# Homo sapiens GPATCH2L, G patch domain-containing protein 2-like

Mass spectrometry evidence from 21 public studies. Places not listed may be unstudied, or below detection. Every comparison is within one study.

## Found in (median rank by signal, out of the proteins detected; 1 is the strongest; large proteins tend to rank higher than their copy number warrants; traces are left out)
  hCMEC/D3 cells  rank 140 of 3200 (1 study)
  HEK293 cells  rank 6600 of 11000 (1 study)
  LS180 cells  rank 7200 of 11000 (1 study)
  SK-MEL-28 cells  rank 7200 of 11000 (1 study)
  1321N1 cells  rank 7300 of 11000 (1 study)

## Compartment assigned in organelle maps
  nucleus  NCI-H1975 cells
  cytosol  HEK293 cells

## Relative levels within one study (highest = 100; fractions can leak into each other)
  haematopoietic and lymphoid cancer cell lines 100, pleura cancer cell lines 59, ovary cancer cell lines 56, bone cancer cell lines 52, down to urinary tract cancer cells 37

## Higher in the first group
  covalent PIN1 inhibitor CL41 vs DMSO — cultured human cells — 1.9x (n=2)
  auxin-induced UPF1 depletion (24 h) vs DMSO — human HCT116 cells with auxin-inducible degron-tagged UPF1 — 1.5x (n=4)
  MG132 vs DMSO in complete medium — human HEK293T cells — 1.7x (n=4)
  MG132 (from 2 h after infection) vs no MG132, in vaccinia virus infection at 12 h — human HFFF-TERT fibroblasts — 1.3x (n=3)
  elesclomol with CuCl2 vs vehicle (DMSO) — human HT-1080 fibrosarcoma cells — 1.9x (n=3)
  8 uM Bortezomib (4 h) vs untreated, proliferative cells — human IMR90 lung fibroblasts — 1.8x (n=4)
  8 uM Bortezomib (4 h) vs untreated, senescent cells — human IMR90 lung fibroblasts — 1.8x (n=4)
  day 6 vs day 0 of neuronal differentiation — H9 human embryonic stem cells differentiating into induced neurons by NGN2 induction — 1.3x (n=2)
  3 nM carfilzomib (16 h) vs DMSO — human OPM2 multiple myeloma cells — 2.6x (n=3)
  differentiation for 10 days vs undifferentiated, wild type — human SH-SY5Y neuroblastoma cells — 1.8x (n=3)

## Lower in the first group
  embryoid body differentiation vs undifferentiated stem cells — embryoid bodies differentiated from human HS980 embryonic stem cells vs human HS980 embryonic stem cells — 1.4x (n=3)
  narciclasine (24 h) vs DMSO — human HMC3 microglial cells — 2.6x (n=3)
  vvDD-IL2 vaccinia virus infection vs mock — human PANC-1 pancreatic carcinoma cells — 1.4x (n=4)

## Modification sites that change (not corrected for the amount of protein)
  S10 phosphorylation (Q9NWQ4): 2 µM rosiglitazone vs solvent control — differentiated human SGBS adipocytes at day 12 — quantified only in rosiglitazone (n=4)
  S137 phosphorylation (Q9NWQ4): 10% serum (10 min) vs untreated — human cardiac myocytes (HCM) in culture — 3.3x higher (n=4)
  S137 phosphorylation (Q9NWQ4): 10% serum (10 min) vs untreated — human DLD-1 cells — 6.6x higher (n=4)
  S296 phosphorylation (Q9NWQ4): 10% serum (10 min) vs untreated — human ML-1 cells — 19x higher (n=4)
  S31 phosphorylation (Q9NWQ4): 10% serum (10 min) vs untreated — human cardiac myocytes (HCM) in culture — 1.5x lower (n=4)
  S447 phosphorylation (Q9NWQ4): 10% serum (10 min) vs untreated — human DLD-1 cells — 1.9x higher (n=4)
  S447 phosphorylation (Q9NWQ4): MRTX1257 (24 h) vs DMSO — human MIA PaCa-2 pancreatic cancer cells — 1.3x lower (n=4)
  S447 phosphorylation (Q9NWQ4): 10% serum (10 min) vs untreated — human MIA PaCa-2 cells — 1.6x higher (n=4)
  S86 phosphorylation (Q9NWQ4): 10% serum (10 min) vs untreated — human ML-1 cells — 24x lower (n=4)
  S86 phosphorylation (Q9NWQ4): DYRK1A(WT)-SFB overexpression vs parental — human RPE-1 retinal pigment epithelial cells — 1.4x higher (n=4)